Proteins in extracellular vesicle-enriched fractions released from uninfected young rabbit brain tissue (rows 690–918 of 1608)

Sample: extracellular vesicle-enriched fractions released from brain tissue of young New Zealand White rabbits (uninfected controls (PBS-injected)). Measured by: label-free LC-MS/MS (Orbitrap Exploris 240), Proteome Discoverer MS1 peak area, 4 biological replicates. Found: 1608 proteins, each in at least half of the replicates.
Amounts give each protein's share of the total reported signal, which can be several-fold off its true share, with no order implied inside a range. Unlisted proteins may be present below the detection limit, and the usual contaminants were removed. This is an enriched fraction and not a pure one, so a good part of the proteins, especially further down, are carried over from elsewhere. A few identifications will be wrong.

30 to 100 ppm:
gene,protein name
A0A5F9CGR4,Nidogen 1
A0A5F9D1T0,AP-2 complex subunit sigma
A0A5F9D5N1,adenine phosphoribosyltransferase
A0A5F9D6B2,Dynein heavy chain C-terminal domain-containing protein
A0A5F9DL56,Dihydrolipoyl dehydrogenase
A0A5F9DRJ7,Alpha-2-macroglobulin
AASDHPPT,L-aminoadipate-semialdehyde dehydrogenase-phosphopantetheinyl transferase
ABI2,Abl interactor 2
ABRAXAS2,"Abraxas 2, BRISC complex subunit"
ACO1,Cytoplasmic aconitate hydratase
ACSS2,Propionate--CoA ligase
ACYP2,Acylphosphatase-2
AIMP1,Aminoacyl tRNA synthetase complex interacting multifunctional protein 1
AKR1B1,Aldo-keto reductase family 1 member B1
ALDH6A1,methylmalonate-semialdehyde dehydrogenase (CoA acylating)
ANK3,Ankyrin 3
AP3B2,AP-3 complex subunit beta
APEX1,DNA repair nuclease/redox regulator APEX1
APOB,Apolipoprotein B
APP,Amyloid-beta A4 protein
APPL1,"Adaptor protein, phosphotyrosine interacting with PH domain and leucine zipper 1"
ARF5,ADP-ribosylation factor
ARRB1,Beta-arrestin-1
ASRGL1,Isoaspartyl peptidase/L-asparaginase
ATP1A1,Sodium/potassium-transporting ATPase subunit alpha
ATP1A2,Sodium/potassium-transporting ATPase subunit alpha
ATP6AP1,"ATPase, H+ transporting, lysosomal accessory protein 1 (Predicted)"
ATP6V1F,V-type proton ATPase subunit F
BLVRB,Biliverdin reductase B
BRCC3,Lys-63-specific deubiquitinase
BUB3,Mitotic checkpoint protein BUB3
BZW1,Basic leucine zipper and W2 domains 1
CADM4,Cell adhesion molecule 4
CAMK2D,Calcium/calmodulin-dependent protein kinase type II subunit delta
CAPRIN1,Cell cycle associated protein 1
CARMIL1,Capping protein regulator and myosin 1 linker 1
CBS,Cystathionine beta-synthase
CCAR1,Cell division cycle and apoptosis regulator 1
CFL2,Cofilin-2
CHM,Rab proteins geranylgeranyltransferase component A
CLASP2,Cytoplasmic linker associated protein 2
CLIC1,Chloride intracellular channel protein 1
CLIC4,Chloride intracellular channel protein
CLSTN1,Calsyntenin 1
CMAS,N-acylneuraminate cytidylyltransferase
CMBL,Carboxymethylenebutenolidase homolog
CMPK1,UMP-CMP kinase
CNTFR,Ciliary neurotrophic factor receptor subunit alpha
COPG1,Coatomer subunit gamma
CORO1B,Coronin-1B
CPSF6,Cleavage and polyadenylation specificity factor subunit 6
cryab,HspB5 protein
CRYZ,Quinone oxidoreductase
CSTB,Cystatin-B
CTTNBP2,Cortactin-binding protein 2
CUL1,Cullin 1
CYRIA,CYFIP-related Rac1 interactor A
DAG1,Dystroglycan 1
DARS1,"Aspartate--tRNA ligase, cytoplasmic"
DCTN5,Dynactin subunit 5
DDAH1,Dimethylarginine dimethylaminohydrolase 1
DDAH2,Dimethylarginine dimethylaminohydrolase 2
DHX15,RNA helicase
DLG2,Discs large MAGUK scaffold protein 2
DMXL2,Dmx like 2
DNAJA1,DnaJ homolog subfamily A member 1
DNAJA2,DnaJ heat shock protein family (Hsp40) member A2
DNAJC5,DnaJ homolog subfamily C member 5
DNAJC6,DnaJ heat shock protein family (Hsp40) member C6
DPP3,Dipeptidyl peptidase 3
DYNC1LI1,Dynein light intermediate chain
EIF2S1,Eukaryotic translation initiation factor 2 subunit 1
EIF3F,Eukaryotic translation initiation factor 3 subunit F
EIF3H,Eukaryotic translation initiation factor 3 subunit H
EIF4A1,Eukaryotic initiation factor 4A-I
EPDR1,Mammalian ependymin-related protein 1
EPS15L1,Epidermal growth factor receptor pathway substrate 15 like 1
ETFA,Electron transfer flavoprotein subunit alpha
FABP7,"Fatty acid-binding protein, brain"
FAM98B,Family with sequence similarity 98 member B
FARSB,phenylalanine--tRNA ligase
FDPS,Farnesyl pyrophosphate synthase
FERMT2,Fermitin family member 2
FGG,Fibrinogen gamma chain
G1SF30,Ribosomal protein L15
G1SFE9,Activator of HSP90 ATPase activity 1
G1SL57,Uncharacterized protein
G1SUU2,Anion-transporting ATPase-like domain-containing protein
G1TAJ8,Synapsin ATP-binding domain-containing protein
G1THK4,Fascin domain-containing protein
G1TKC3,Tubulin alpha chain
G1TZQ5,"SEC24 homolog C, COPII coat complex component"
G6PD,Glucose-6-phosphate 1-dehydrogenase
GAD2,Glutamate decarboxylase 2
GAS7,Growth arrest specific 7
GBE1,"1,4-alpha-glucan branching enzyme"
GNAI2,Guanine nucleotide-binding protein G(i) subunit alpha-2
GNB5,Guanine nucleotide-binding protein subunit beta-5
GOLGB1,Golgin B1
GRHPR,Glyoxylate and hydroxypyruvate reductase
GSK3A,[tau protein] kinase
GSR,glutathione-disulfide reductase
GYG1,glycogenin glucosyltransferase
HADH,3-hydroxyacyl-CoA dehydrogenase
HDAC2,histone deacetylase
HNRNPA2B1,Heterogeneous nuclear ribonucleoproteins A2/B1
HNRNPAB,Heterogeneous nuclear ribonucleoprotein A/B
HNRNPH1,Heterogeneous nuclear ribonucleoprotein H1
HNRNPL,Heterogeneous nuclear ribonucleoprotein L
HSPA9,"Stress-70 protein, mitochondrial"
HSPB1,Heat shock protein beta-1
IMPA1,Inositol monophosphatase 1
IPO9,Importin 9
ISOC1,Isochorismatase domain-containing protein 1
KARS1,Lysine--tRNA ligase
KRT18,IF rod domain-containing protein
LAMB1,Laminin subunit beta 1
LAMC1,Laminin subunit gamma 1
LARS1,leucine--tRNA ligase
LASP1,LIM and SH3 domain protein 1
LGALSL,Galectin
LOC100337691,Small ribosomal subunit protein uS11
LOC100338405,40S ribosomal protein S24
LOC100350481,IF rod domain-containing protein
LOC100350916,26S proteasome regulatory subunit 8
LOC100357148,Glutathione S-transferase
LOC100357892,Translationally-controlled tumor protein
LOC127491367,40S ribosomal protein S26
LRRTM1,Leucine-rich repeat transmembrane neuronal protein 1
LYPLA1,Acyl-protein thioesterase 1
LYPLA2,palmitoyl-protein hydrolase
MACROD2,Mono-ADP ribosylhydrolase 2
MAPK3,mitogen-activated protein kinase
MAPRE2,Microtubule-associated protein RP/EB family member 2
MARCKSL1,MARCKS-related protein
MAT2A,S-adenosylmethionine synthase
MATR3,Matrin 3
MCTS1,Malignant T-cell-amplified sequence
MYL12A,Myosin light chain 12A
NAE1,NEDD8-activating enzyme E1 regulatory subunit
NANS,N-acetylneuraminate synthase
NBEA,Neurobeachin
NEO1,Neogenin 1
NISCH,Nischarin
NQO1,NAD(P)H dehydrogenase [quinone] 1
NRXN2,Neurexin 2
NSFL1C,NSFL1 cofactor
O77706,calcium/calmodulin-dependent protein kinase
OXR1,Oxidation resistance protein 1
PAK1,non-specific serine/threonine protein kinase
PCCB,"Propionyl-CoA carboxylase beta chain, mitochondrial"
PDE1A,Phosphodiesterase
PDIA3,Protein disulfide-isomerase
PEA15,Astrocytic phosphoprotein PEA-15
PEBP1,Phosphatidylethanolamine-binding protein 1
PEPD,Xaa-Pro dipeptidase
PFDN1,Prefoldin subunit 1
PFDN2,Prefoldin subunit 2
PFDN5,Prefoldin subunit 5
PGM3,Phosphoacetylglucosamine mutase
PHF24,PHD finger protein 24
PIP4K2A,Phosphatidylinositol 5-phosphate 4-kinase type-2 alpha
PLD3,5'-3' exonuclease PLD3
PLS3,Plastin-3
POLR2H,"DNA-directed RNA polymerases I, II, and III subunit RPABC3"
PPFIA2,PTPRF interacting protein alpha 2
PPM1E,"Protein phosphatase, Mg2+/Mn2+ dependent 1E"
PPP1R9A,Protein phosphatase 1 regulatory subunit 9A
PPP2R5D,Serine/threonine-protein phosphatase 2A 56 kDa regulatory subunit delta isoform
PPP2R5E,Serine/threonine-protein phosphatase 2A 56 kDa regulatory subunit
PSD3,Pleckstrin and Sec7 domain containing 3
PSMC1,"Proteasome 26S subunit, ATPase 1"
PSMC3,"Proteasome 26S subunit, ATPase 3"
PSMC6,"Proteasome 26S subunit, ATPase 6"
PSMD11,26S proteasome non-ATPase regulatory subunit 11
PSMD12,"Proteasome 26S subunit, non-ATPase 12"
PSMD3,"Proteasome 26S subunit, non-ATPase 3"
PSMD6,26S proteasome non-ATPase regulatory subunit 6
PSME3,Proteasome activator complex subunit 3
Q6X276,Huntingtin interacting protein 1-related
Q7M2V6,"Gelsolin, cytosolic"
RAB10,Ras-related protein Rab-10
RAB11A,Ras-related protein Rab-11A
RAB8B,Ras-related protein Rab-8B
RABEP1,"Rabaptin, RAB GTPase binding effector protein 1"
RABGAP1,RAB GTPase activating protein 1
RABGAP1L,Calcyclin-binding protein
RACK1,Receptor for activated C kinase 1
RANBP1,RAN binding protein 1
RAP1GAP,RAP1 GTPase activating protein
RAP1GAP2,RAP1 GTPase activating protein 2
RARS1,"Arginine--tRNA ligase, cytoplasmic"
RDX,Radixin
RNF123,E3 ubiquitin-protein ligase RNF123
RPL11,Large ribosomal subunit protein uL5
RPL23,Large ribosomal subunit protein uL14
RPL28,Large ribosomal subunit protein eL28
RPL35,Large ribosomal subunit protein uL29
RPL9,Large ribosomal subunit protein uL6
RPS17,Small ribosomal subunit protein eS17
RPS23,Small ribosomal subunit protein uS12
RPS7,Small ribosomal subunit protein eS7
S100A1,Protein S100
SCAMP5,Secretory carrier-associated membrane protein
SEC13,Protein SEC13 homolog
SEPTIN4,Septin-4
SEPTIN6,Septin
SFPQ,Splicing factor proline and glutamine rich
SIRT2,NAD-dependent protein deacetylase sirtuin-2
SLC1A3,Amino acid transporter
SNRPE,Small nuclear ribonucleoprotein E
SOD1,Superoxide dismutase
SRGAP2,SLIT-ROBO Rho GTPase activating protein 2
SRSF3,Serine and arginine rich splicing factor 3
STK39,non-specific serine/threonine protein kinase
STRN3,Striatin 3
SYNE1,Spectrin repeat containing nuclear envelope protein 1
SYNPR,Synaptoporin
TAGLN3,Transgelin-3
TBCD,Tubulin-specific chaperone D
TIPRL,TIP41-like protein
TNPO1,Transportin 1
TOMM70,Translocase of outer mitochondrial membrane 70
TSNAX,Translin-associated protein X
VCL,Vinculin
WDR26,WD repeat-containing protein 26
XPOT,Exportin-T
XRCC5,X-ray repair cross complementing 5
YBX1,Y-box-binding protein 1